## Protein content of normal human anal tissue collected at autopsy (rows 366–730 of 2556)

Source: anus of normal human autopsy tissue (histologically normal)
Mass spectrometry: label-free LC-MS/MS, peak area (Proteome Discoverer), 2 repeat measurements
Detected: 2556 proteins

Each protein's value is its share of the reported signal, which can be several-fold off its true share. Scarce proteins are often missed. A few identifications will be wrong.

| Gene name | Name | Share (ppm) |
| --- | --- | --- |
| AQP1 | Aquaporin-1 | 270 |
| AKR1A1 | Aldo-keto reductase family 1 member A1 | 260 |
| SLC25A4 | ADP/ATP translocase 1 | 260 |
| SELENBP1 | Methanethiol oxidase | 260 |
| GRHPR | Glyoxylate reductase/hydroxypyruvate reductase | 260 |
| SERPINB12 | Serpin B12 | 260 |
| TNNT3 | Troponin T, fast skeletal muscle | 260 |
| RPL29 | Large ribosomal subunit protein eL29 | 260 |
| CS | Citrate synthase, mitochondrial | 260 |
| LCP1 | Plastin-2 | 260 |
| LYZ | Lysozyme C | 260 |
| CD44 | CD44 antigen | 260 |
| PGM2 | Phosphopentomutase | 260 |
| ETFA | Electron transfer flavoprotein subunit alpha, mitochondrial | 260 |
| PPP2CB | Serine/threonine-protein phosphatase 2A catalytic subunit beta isoform | 250 |
| SH3BGRL | Adapter SH3BGRL | 250 |
| SLC25A5 | ADP/ATP translocase 2 | 250 |
| CTSB | Cathepsin B | 250 |
| DPYS | Dihydropyrimidinase | 250 |
| CKMT1A | Creatine kinase U-type, mitochondrial | 250 |
| FBLN1 | Fibulin-1 | 250 |
| MYH10 | Myosin-10 | 240 |
| SLC25A6 | ADP/ATP translocase 3 | 240 |
| ATP2A2 | Sarcoplasmic/endoplasmic reticulum calcium ATPase 2 | 240 |
| ARPC4 | Actin-related protein 2/3 complex subunit 4 | 240 |
| DBI | Acyl-CoA-binding protein | 240 |
| RAB13 | Ras-related protein Rab-13 | 240 |
| H2BC19P | Putative histone H2B type 2-D | 240 |
| AKR7A2 | Aflatoxin B1 aldehyde reductase member 2 | 240 |
| RHOC | Rho-related GTP-binding protein RhoC | 240 |
| ALDH9A1 | 4-trimethylaminobutyraldehyde dehydrogenase | 240 |
| HNRNPA2B1 | Heterogeneous nuclear ribonucleoproteins A2/B1 | 240 |
| RAB10 | Ras-related protein Rab-10 | 230 |
| EEF1G | Elongation factor 1-gamma | 230 |
| HSPE1 | 10 kDa heat shock protein, mitochondrial | 230 |
| ADD1 | Alpha-adducin | 230 |
| UGP2 | UTP--glucose-1-phosphate uridylyltransferase | 230 |
| RHOA | Transforming protein RhoA | 230 |
| GSTM5 | Glutathione S-transferase Mu 5 | 230 |
| SERPING1 | Plasma protease C1 inhibitor | 230 |
| GSTM3 | Glutathione S-transferase Mu 3 | 230 |
| HNRNPA1 | Heterogeneous nuclear ribonucleoprotein A1 | 230 |
| DDAH2 | Putative hydrolase DDAH2 | 230 |
| EIF4A2 | Eukaryotic initiation factor 4A-II | 230 |
| DSTN | Destrin | 230 |
| NCL | Nucleolin | 230 |
| CTSD | Cathepsin D | 220 |
| ARPC5 | Actin-related protein 2/3 complex subunit 5 | 220 |
| EIF4A1 | Eukaryotic initiation factor 4A-I | 220 |
| HSP90AB4P | Putative heat shock protein HSP 90-beta 4 | 220 |
| RBMXL1 | RNA binding motif protein, X-linked-like-1 | 220 |
| RAB8B | Ras-related protein Rab-8B | 220 |
| RPS8 | Small ribosomal subunit protein eS8 | 220 |
| NME1 | Nucleoside diphosphate kinase A | 220 |
| RACK1 | Small ribosomal subunit protein RACK1 | 220 |
| AOC3 | Amine oxidase [copper-containing] 3 | 220 |
| RAC3 | Ras-related C3 botulinum toxin substrate 3 | 220 |
| MYLK | Myosin light chain kinase, smooth muscle | 220 |
| RAC2 | Ras-related C3 botulinum toxin substrate 2 | 220 |
| RAC1 | Ras-related C3 botulinum toxin substrate 1 | 220 |
| DPF1 | Zinc finger protein neuro-d4 | 220 |
| LGALS3 | Galectin-3 | 210 |
| CALD1 | Caldesmon | 210 |
| RAB8A | Ras-related protein Rab-8A | 210 |
| PGM1 | Phosphoglucomutase-1 | 210 |
| TTN | Titin | 210 |
| CAPN1 | Calpain-1 catalytic subunit | 210 |
| GLOD4 | Glyoxalase domain-containing protein 4 | 210 |
| PDIA4 | Protein disulfide-isomerase A4 | 200 |
| AKR1B1 | Aldo-keto reductase family 1 member B1 | 200 |
| VDAC1 | Non-selective voltage-gated ion channel VDAC1 | 200 |
| CCT8 | T-complex protein 1 subunit theta | 200 |
| HNRNPH1 | Heterogeneous nuclear ribonucleoprotein H | 200 |
| IGKV2-28 | Immunoglobulin kappa variable 2-28 | 200 |
| IGKV2D-30 | Immunoglobulin kappa variable 2D-30 | 200 |
| GSTM2 | Glutathione S-transferase Mu 2 | 200 |
| CNDP2 | Cytosolic non-specific dipeptidase | 200 |
| A2ML1 | Alpha-2-macroglobulin-like protein 1 | 200 |
| ALDH4A1 | Delta-1-pyrroline-5-carboxylate dehydrogenase, mitochondrial | 200 |
| RPSA | Small ribosomal subunit protein uS2 | 200 |
| AGT | Angiotensinogen | 200 |
| XRCC5 | X-ray repair cross-complementing protein 5 | 190 |
| NME2 | Nucleoside diphosphate kinase B | 190 |
| ATP2A1 | Sarcoplasmic/endoplasmic reticulum calcium ATPase 1 | 190 |
| COX5B | Cytochrome c oxidase subunit 5B, mitochondrial | 190 |
| RAP1B | Ras-related protein Rap-1b | 190 |
| RAP1A | Ras-related protein Rap-1A | 190 |
| SERPINF1 | Pigment epithelium-derived factor | 190 |
| TLN2 | Talin-2 | 190 |
| PLS1 | Plastin-1 | 190 |
| PSAP | Prosaposin | 190 |
| C9 | Complement component C9 | 190 |
| AKR1B15 | Aldo-keto reductase family 1 member B15 | 190 |
| RPS5 | Small ribosomal subunit protein uS7 | 190 |
| CAPNS1 | Calpain small subunit 1 | 190 |
| PPP2CA | Serine/threonine-protein phosphatase 2A catalytic subunit alpha isoform | 190 |
| SBSN | Suprabasin | 190 |
| CRYZ | Quinone oxidoreductase | 180 |
| KRT2 | Keratin, type II cytoskeletal 2 epidermal | 180 |
| PSME1 | Proteasome activator complex subunit 1 | 180 |
| ANXA4 | Annexin A4 | 180 |
| VTN | Vitronectin | 180 |
| MYL9 | Myosin regulatory light polypeptide 9 | 180 |
| RPL27A | Large ribosomal subunit protein uL15 | 180 |
| ABI3BP | Target of Nesh-SH3 | 180 |
| RPS2 | Small ribosomal subunit protein uS5 | 180 |
| KRT1 | Keratin, type II cytoskeletal 1 | 180 |
| PPA1 | Inorganic pyrophosphatase | 170 |
| RPL30 | Large ribosomal subunit protein eL30 | 170 |
| NIT2 | Omega-amidase NIT2 | 170 |
| ARHGDIB | Rho GDP-dissociation inhibitor 2 | 170 |
| LYPD3 | Ly6/PLAUR domain-containing protein 3 | 170 |
| AKR7A3 | Aldo-keto reductase family 7 member A3 | 170 |
| SAR1B | Small COPII coat GTPase SAR1B | 170 |
| RNPEP | Aminopeptidase B | 170 |
| OTUB1 | Ubiquitin thioesterase OTUB1 | 170 |
| UQCRC2 | Cytochrome b-c1 complex subunit 2, mitochondrial | 170 |
| HSP90AA5P | Putative heat shock protein HSP 90-alpha A5 | 170 |
| PTMS | Parathymosin | 170 |
| HRG | Histidine-rich glycoprotein | 170 |
| LDB3 | LIM domain-binding protein 3 | 170 |
| CKMT2 | Creatine kinase S-type, mitochondrial | 170 |
| DYNLL1 | Dynein light chain 1, cytoplasmic | 170 |
| GGCT | Gamma-glutamylcyclotransferase | 170 |
| GSTO1 | Glutathione S-transferase omega-1 | 170 |
| MTAP | S-methyl-5'-thioadenosine phosphorylase | 160 |
| SYNCRIP | Heterogeneous nuclear ribonucleoprotein Q | 160 |
| IVL | Involucrin | 160 |
| CYB5R3 | NADH-cytochrome b5 reductase 3 | 160 |
| STIP1 | Stress-induced-phosphoprotein 1 | 160 |
| RAB12 | Ras-related protein Rab-12 | 160 |
| RAB4A | Ras-related protein Rab-4A | 160 |
| RAB43 | Ras-related protein Rab-43 | 160 |
| RAB4B | Ras-related protein Rab-4B | 160 |
| RAB30 | Ras-related protein Rab-30 | 160 |
| RAB37 | Ras-related protein Rab-37 | 160 |
| RAB33B | Ras-related protein Rab-33B | 160 |
| RAB39B | Ras-related protein Rab-39B | 160 |
| SEPTIN11 | Septin-11 | 160 |
| CAVIN3 | Caveolae-associated protein 3 | 160 |
| ARF4 | ADP-ribosylation factor 4 | 160 |
| CCT6A | T-complex protein 1 subunit zeta | 160 |
| RPS3A | Small ribosomal subunit protein eS1 | 160 |
| THY1 | Thy-1 membrane glycoprotein | 160 |
| ESD | S-formylglutathione hydrolase | 160 |
| RPL14 | Large ribosomal subunit protein eL14 | 160 |
| PGM5 | Phosphoglucomutase-like protein 5 | 160 |
| AK1 | Adenylate kinase isoenzyme 1 | 160 |
| RPL4 | Large ribosomal subunit protein uL4 | 160 |
| PSMA6 | Proteasome subunit alpha type-6 | 160 |
| RAB14 | Ras-related protein Rab-14 | 160 |
| ATIC | Bifunctional purine biosynthesis protein ATIC | 160 |
| MYOM1 | Myomesin-1 | 150 |
| CAPNS2 | Calpain small subunit 2 | 150 |
| MAP4 | Microtubule-associated protein 4 | 150 |
| CLTCL1 | Clathrin heavy chain 2 | 150 |
| COX7A2 | Cytochrome c oxidase subunit 7A2, mitochondrial | 150 |
| PCYOX1 | Prenylcysteine oxidase 1 | 150 |
| BLVRB | Flavin reductase (NADPH) | 150 |
| ALDH7A1 | Alpha-aminoadipic semialdehyde dehydrogenase | 150 |
| ARF3 | ADP-ribosylation factor 3 | 150 |
| IDH1 | Isocitrate dehydrogenase [NADP] cytoplasmic | 150 |
| SEC23B | Protein transport protein Sec23B | 150 |
| CCT4 | T-complex protein 1 subunit delta | 150 |
| CAST | Calpastatin | 150 |
| TTR | Transthyretin | 150 |
| ORM2 | Alpha-1-acid glycoprotein 2 | 150 |
| RHOB | Rho-related GTP-binding protein RhoB | 150 |
| CORO1C | Coronin-1C | 150 |
| MYL12A | Myosin regulatory light chain 12A | 150 |
| MYO1C | Unconventional myosin-Ic | 150 |
| SERPINB13 | Serpin B13 | 150 |
| LTF | Lactotransferrin | 150 |
| ATP5F1C | ATP synthase F(1) complex subunit gamma, mitochondrial | 150 |
| GNB1 | Guanine nucleotide-binding protein G(I)/G(S)/G(T) subunit beta-1 | 150 |
| VDAC3 | Non-selective voltage-gated ion channel VDAC3 | 150 |
| RPL10A | Large ribosomal subunit protein uL1 | 150 |
| ADIRF | Adipogenesis regulatory factor | 150 |
| DECR1 | 2,4-dienoyl-CoA reductase [(3E)-enoyl-CoA-producing], mitochondrial | 150 |
| AMPD2 | AMP deaminase 2 | 150 |
| LTA4H | Leukotriene A-4 hydrolase | 150 |
| MFAP5 | Microfibrillar-associated protein 5 | 150 |
| RPL19 | Large ribosomal subunit protein eL19 | 150 |
| PLG | Plasminogen | 150 |
| COL18A1 | Collagen alpha-1(XVIII) chain | 150 |
| PPP1CB | Serine/threonine-protein phosphatase PP1-beta catalytic subunit | 150 |
| CAV3 | Caveolin-3 | 150 |
| AHCY | Adenosylhomocysteinase | 140 |
| PDIA6 | Protein disulfide-isomerase A6 | 140 |
| SQOR | Sulfide:quinone oxidoreductase, mitochondrial | 140 |
| SPINK5 | Serine protease inhibitor Kazal-type 5 | 140 |
| HNRNPH2 | Heterogeneous nuclear ribonucleoprotein H2 | 140 |
| CANX | Calnexin | 140 |
| LPP | Lipoma-preferred partner | 140 |
| PSMC3 | 26S proteasome regulatory subunit 6A | 140 |
| CCT6B | T-complex protein 1 subunit zeta-2 | 140 |
| PDLIM1 | PDZ and LIM domain protein 1 | 140 |
| DDT | D-dopachrome decarboxylase | 140 |
| GNB2 | Guanine nucleotide-binding protein G(I)/G(S)/G(T) subunit beta-2 | 140 |
| NEDD8 | Ubiquitin-like protein NEDD8 | 140 |
| ACTR3 | Actin-related protein 3 | 140 |
| EIF6 | Eukaryotic translation initiation factor 6 | 140 |
| ATP1A1 | Sodium/potassium-transporting ATPase subunit alpha-1 | 140 |
| UQCRC1 | Cytochrome b-c1 complex subunit 1, mitochondrial | 140 |
| NACA | Nascent polypeptide-associated complex subunit alpha, muscle-specific form | 140 |
| PDCD6IP | Programmed cell death 6-interacting protein | 140 |
| ALDH3A1 | Aldehyde dehydrogenase, dimeric NADP-preferring | 140 |
| CES1 | Liver carboxylesterase 1 | 140 |
| COMT | Catechol O-methyltransferase | 140 |
| RHOG | Rho-related GTP-binding protein RhoG | 140 |
| CYC1 | Cytochrome c1, heme protein, mitochondrial | 140 |
| ATP5PF | ATP synthase peripheral stalk subunit F6, mitochondrial | 140 |
| CAPZB | F-actin-capping protein subunit beta | 140 |
| RAB11B | Ras-related protein Rab-11B | 140 |
| S100A9 | Protein S100-A9 | 140 |
| RPL21 | Large ribosomal subunit protein eL21 | 140 |
| ATP2A3 | Sarcoplasmic/endoplasmic reticulum calcium ATPase 3 | 140 |
| GOT1 | Aspartate aminotransferase, cytoplasmic | 130 |
| AKR1C1 | Aldo-keto reductase family 1 member C1 | 130 |
| RRAS2 | Ras-related protein R-Ras2 | 130 |
| RPL18 | Large ribosomal subunit protein eL18 | 130 |
| RPS9 | Small ribosomal subunit protein uS4 | 130 |
| RPL38 | Large ribosomal subunit protein eL38 | 130 |
| ITGB1 | Integrin beta-1 | 130 |
| CDC42 | Cell division control protein 42 homolog | 130 |
| DUSP3 | Dual specificity protein phosphatase 3 | 130 |
| RAP1BL | Ras-related protein Rap-1b-like protein | 130 |
| PSMA7 | Proteasome subunit alpha type-7 | 130 |
| RBMX | RNA-binding motif protein, X chromosome | 130 |
| SEPTIN9 | Septin-9 | 130 |
| PSMA5 | Proteasome subunit alpha type-5 | 130 |
| SERPIND1 | Heparin cofactor 2 | 130 |
| RHOQ | Rho-related GTP-binding protein RhoQ | 130 |
| SAR1A | Small COPII coat GTPase SAR1A | 130 |
| APOC3 | Apolipoprotein C-III | 130 |
| RPL15 | Large ribosomal subunit protein eL15 | 130 |
| PAFAH1B1 | Platelet-activating factor acetylhydrolase IB subunit beta | 130 |
| UQCRH | Cytochrome b-c1 complex subunit 6, mitochondrial | 130 |
| HNRNPR | Heterogeneous nuclear ribonucleoprotein R | 130 |
| KHSRP | Far upstream element-binding protein 2 | 130 |
| HINT2 | Adenosine 5'-monophosphoramidase HINT2 | 130 |
| CDH1 | Cadherin-1 | 130 |
| S100A10 | Protein S100-A10 | 130 |
| NPM1 | Nucleophosmin | 130 |
| NAP1L1 | Nucleosome assembly protein 1-like 1 | 130 |
| KRTDAP | Keratinocyte differentiation-associated protein | 130 |
| PHB1 | Prohibitin 1 | 130 |
| ACAT1 | Acetyl-CoA acetyltransferase, mitochondrial | 130 |
| MYO6 | Unconventional myosin-VI | 130 |
| FASN | Fatty acid synthase | 130 |
| RAB2B | Ras-related protein Rab-2B | 130 |
| GNPDA1 | Glucosamine-6-phosphate deaminase 1 | 130 |
| PSMA4 | Proteasome subunit alpha type-4 | 120 |
| CRIP2 | Cysteine-rich protein 2 | 120 |
| RPN1 | Dolichyl-diphosphooligosaccharide--protein glycosyltransferase subunit 1 | 120 |
| APRT | Adenine phosphoribosyltransferase | 120 |
| RPL23A | Large ribosomal subunit protein uL23 | 120 |
| PSMA8 | Proteasome subunit alpha-type 8 | 120 |
| NEB | Nebulin | 120 |
| NUTF2 | Nuclear transport factor 2 | 120 |
| PPA2 | Inorganic pyrophosphatase 2, mitochondrial | 120 |
| SARS1 | Serine--tRNA ligase, cytoplasmic | 120 |
| SERPINA6 | Corticosteroid-binding globulin | 120 |
| UQCRQ | Cytochrome b-c1 complex subunit 8 | 120 |
| NIPSNAP2 | Protein NipSnap homolog 2 | 120 |
| RTN4 | Reticulon-4 | 120 |
| RPL7 | Large ribosomal subunit protein uL30 | 120 |
| COX4I1 | Cytochrome c oxidase subunit 4 isoform 1, mitochondrial | 120 |
| HINT1 | Adenosine 5'-monophosphoramidase HINT1 | 120 |
| TPP1 | Tripeptidyl-peptidase 1 | 120 |
| HNRNPL | Heterogeneous nuclear ribonucleoprotein L | 120 |
| TYMP | Thymidine phosphorylase | 120 |
| HNRNPA3 | Heterogeneous nuclear ribonucleoprotein A3 | 120 |
| PLA2G2A | Phospholipase A2, membrane associated | 120 |
| AFM | Afamin | 120 |
| LAP3 | Cytosol aminopeptidase | 120 |
| RPS20 | Small ribosomal subunit protein uS10 | 120 |
| ACTR2 | Actin-related protein 2 | 120 |
| ITIH4 | Inter-alpha-trypsin inhibitor heavy chain H4 | 120 |
| HARS1 | Histidine--tRNA ligase, cytoplasmic | 120 |
| LSM2 | U6 snRNA-associated Sm-like protein LSm2 | 120 |
| ACADSB | Short/branched chain specific acyl-CoA dehydrogenase, mitochondrial | 120 |
| RPL5 | Large ribosomal subunit protein uL18 | 120 |
| HSPA4 | Heat shock 70 kDa protein 4 | 120 |
| ACO1 | Cytoplasmic aconitate hydratase | 120 |
| SEC23A | Protein transport protein Sec23A | 120 |
| ALDH1B1 | Aldehyde dehydrogenase X, mitochondrial | 120 |
| RPS25 | Small ribosomal subunit protein eS25 | 120 |
| PPP1CC | Serine/threonine-protein phosphatase PP1-gamma catalytic subunit | 120 |
| PPP1CA | Serine/threonine-protein phosphatase PP1-alpha catalytic subunit | 120 |
| ADH7 | All-trans-retinol dehydrogenase [NAD(+)] ADH7 | 110 |
| ACTR1A | Alpha-centractin | 110 |
| DCTN2 | Dynactin subunit 2 | 110 |
| GFUS | GDP-L-fucose synthase | 110 |
| MVP | Major vault protein | 110 |
| ATP5PO | ATP synthase peripheral stalk subunit OSCP, mitochondrial | 110 |
| BIN1 | Myc box-dependent-interacting protein 1 | 110 |
| CCT3 | T-complex protein 1 subunit gamma | 110 |
| RAD23B | UV excision repair protein RAD23 homolog B | 110 |
| ARF5 | ADP-ribosylation factor 5 | 110 |
| CDH13 | Cadherin-13 | 110 |
| RPS13 | Small ribosomal subunit protein uS15 | 110 |
| DYNLL2 | Dynein light chain 2, cytoplasmic | 110 |
| RPS27A | Ubiquitin-ribosomal protein eS31 fusion protein | 110 |
| SUCLG1 | Succinate--CoA ligase [ADP/GDP-forming] subunit alpha, mitochondrial | 110 |
| PALLD | Palladin | 110 |
| PHB2 | Prohibitin-2 | 110 |
| RAB6B | Ras-related protein Rab-6B | 110 |
| RAB6A | Ras-related protein Rab-6A | 110 |
| SNX29 | Sorting nexin-29 | 110 |
| PNP | Purine nucleoside phosphorylase | 110 |
| RPS18 | Small ribosomal subunit protein uS13 | 110 |
| CAPG | Macrophage-capping protein | 110 |
| PAFAH1B2 | Platelet-activating factor acetylhydrolase IB subunit alpha2 | 110 |
| RAB2A | Ras-related protein Rab-2A | 110 |
| RPL36AL | Ribosomal protein eL42-like | 110 |
| BDH2 | Dehydrogenase/reductase SDR family member 6 | 110 |
| DYNC1H1 | Cytoplasmic dynein 1 heavy chain 1 | 110 |
| AKR1C3 | Aldo-keto reductase family 1 member C3 | 110 |
| CFD | Complement factor D | 110 |
| RPL31 | Large ribosomal subunit protein eL31 | 110 |
| SYPL1 | Synaptophysin-like protein 1 | 110 |
| EIF4A3 | Eukaryotic initiation factor 4A-III | 110 |
| BASP1 | Brain acid soluble protein 1 | 110 |
| AKR1D1 | Aldo-keto reductase family 1 member D1 | 110 |
| NAGK | N-acetyl-D-glucosamine kinase | 110 |
| LAMP1 | Lysosome-associated membrane glycoprotein 1 | 110 |
| SLC25A3 | Solute carrier family 25 member 3 | 110 |
| COMP | Cartilage oligomeric matrix protein | 110 |
| PGLS | 6-phosphogluconolactonase | 110 |
| AKR1C2 | Aldo-keto reductase family 1 member C2 | 110 |
| HNRNPF | Heterogeneous nuclear ribonucleoprotein F | 110 |
| CPA3 | Mast cell carboxypeptidase A | 110 |
| ACADVL | Very long-chain specific acyl-CoA dehydrogenase, mitochondrial | 110 |
| AK2 | Adenylate kinase 2, mitochondrial | 110 |
| PGLYRP2 | N-acetylmuramoyl-L-alanine amidase | 100 |
| RAB3B | Ras-related protein Rab-3B | 100 |
| RAB3C | Ras-related protein Rab-3C | 100 |
| RAB3A | Ras-related protein Rab-3A | 100 |
| HSPG2 | Basement membrane-specific heparan sulfate proteoglycan core protein | 100 |
| NDUFS1 | NADH-ubiquinone oxidoreductase 75 kDa subunit, mitochondrial | 100 |
| TPD52L2 | Tumor protein D54 | 100 |
| MAPK12 | Mitogen-activated protein kinase 12 | 100 |
| MYLK3 | Myosin light chain kinase 3 | 100 |
| MYLK2 | Myosin light chain kinase 2, skeletal/cardiac muscle | 100 |
| MAPK8 | Mitogen-activated protein kinase 8 | 100 |
| ALYREF | THO complex subunit 4 | 100 |
| S100A7 | Protein S100-A7 | 100 |
| PI16 | Peptidase inhibitor 16 | 100 |
| TBCA | Tubulin-specific chaperone A | 100 |
| NPC2 | NPC intracellular cholesterol transporter 2 | 100 |
| GPD1 | Glycerol-3-phosphate dehydrogenase [NAD(+)], cytoplasmic | 100 |
| MYDGF | Myeloid-derived growth factor | 100 |
| SNX2 | Sorting nexin-2 | 100 |
| GPX4 | Phospholipid hydroperoxide glutathione peroxidase GPX4 | 100 |
| ILF2 | Interleukin enhancer-binding factor 2 | 100 |
| TNNI1 | Troponin I, slow skeletal muscle | 100 |
| MTPN | Myotrophin | 100 |
| PLIN3 | Perilipin-3 | 100 |
| RPS4X | Small ribosomal subunit protein eS4, X isoform | 99 |
| SNX4 | Sorting nexin-4 | 99 |
| ATP5PB | ATP synthase peripheral stalk subunit b, mitochondrial | 98 |
| CAND1 | Cullin-associated NEDD8-dissociated protein 1 | 98 |
| LRP1 | Prolow-density lipoprotein receptor-related protein 1 | 97 |
| TGFB1I1 | Transforming growth factor beta-1-induced transcript 1 protein | 97 |